== ERP29, Endoplasmic reticulum resident protein 29, Sus scrofa ==

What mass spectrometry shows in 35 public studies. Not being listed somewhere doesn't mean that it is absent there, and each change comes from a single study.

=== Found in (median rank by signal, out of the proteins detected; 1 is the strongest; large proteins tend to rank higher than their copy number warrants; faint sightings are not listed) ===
  pancreas	#47 of 6500 (2 studies, 23 to 71)
  endometrium	#160 of 5100 (1 study)
  stomach fundus	#140 of 2400 (1 study)
  pancreatic ductal organoids	#270 of 8300 (1 study)
  pituitary gland	#240 of 6400 (1 study)
  distal colon	#190 of 3200 (1 study)
  duodenum	#300 of 3500 (1 study)
  stomach pylorus	#290 of 3000 (1 study)
  liver	#340 of 3700 (2 studies, 240 to 430)
  ileum	#320 of 3300 (1 study)
  lung	#380 of 4200 (2 studies, 330 to 430)
  anterior pituitary cells	#480 of 6400 (1 study)
  breast	#310 of 2200 (1 study)
  jejunum	#440 of 3500 (1 study)
  cecum	#450 of 3500 (1 study)
  fermented sausage (Sus scrofa with Lactococcus lactis)	#340 of 1900 (1 study)
  jejunum (Sus scrofa domesticus with Porcine epidemic diarrhea virus)	#320 of 1300 (1 study)
  airway leukocytes	#460 of 2400 (1 study)
  skeletal muscle	#510 of 3000 (1 study)
  cerebral cortex	#670 of 4600 (1 study)
  left atrium	#730 of 5200 (1 study)
  jejunum	#370 of 1300 (1 study)
  left ventricle	#780 of 5000 (1 study)
  proximal colon	#680 of 3500 (1 study)
  right atrium	#830 of 5200 (1 study)
  lung	#790 of 4600 (1 study)
  bladder urothelium	#270 of 490 (1 study)
  lung lower lobe	#680 of 3200 (1 study)
  right ventricle	#860 of 5000 (1 study)
  caudate nucleus	#870 of 5100 (1 study)
  oocytes	#510 of 1700 (1 study)
  peripheral blood mononuclear cells	#660 of 2800 (1 study)
  granulosa cells	#760 of 3700 (2 studies, 410 to 1100)
  lung upper lobe	#680 of 2900 (1 study)
  longissimus dorsi muscle	#910 of 5100 (1 study)
  small intestine submucosa	#470 of 1300 (1 study)
  skeletal muscle	#360 of 780 (1 study)
  IPEC-J2 cells (Sus scrofa with Salmonella enterica)	#610 of 2100 (1 study)
  IPEC-J2 cells	#650 of 2000 (1 study)
  vocal fold	#630 of 1600 (1 study)
  heart	#670 of 1400 (1 study)
  heart left ventricle	#1100 of 3500 (1 study)
  heart	#1100 of 2400 (1 study)
  kidney	#1300 of 3300 (1 study)

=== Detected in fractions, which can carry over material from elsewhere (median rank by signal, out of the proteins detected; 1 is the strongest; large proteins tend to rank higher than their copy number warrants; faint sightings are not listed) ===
  liver, microsomes	#110 of 1800 (1 study)
  breast, decellularized extracellular matrix	#170 of 1300 (1 study)
  liver, microsomes	#300 of 1600 (1 study)
  gastric parietal cells, stimulation-associated vesicles	#550 of 2400 (1 study)

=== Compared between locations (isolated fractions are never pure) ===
  gastrointestinal mucus of adult pig; jejunum vs proximal colon: 1.3-fold higher (n=3)